I79_000778 T-complex protein 1 subunit theta, Cricetulus griseus

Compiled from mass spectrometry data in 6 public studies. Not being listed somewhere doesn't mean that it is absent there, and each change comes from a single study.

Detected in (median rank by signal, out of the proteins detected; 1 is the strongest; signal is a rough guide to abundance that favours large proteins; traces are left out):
CHO-K1 cells | rank 99 of 4400 (3 studies, 91 to 400)
CHO-K1GS cells | rank 190 of 4700 (1 study)
V79 cells | rank 690 of 2200 (1 study)

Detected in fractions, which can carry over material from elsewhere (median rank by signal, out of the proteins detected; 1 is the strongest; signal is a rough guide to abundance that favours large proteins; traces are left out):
CHO cells, subcellular fractions pooled | rank 120 of 4600 (1 study)
CHO cells, culture medium | rank 94 of 1400 (1 study)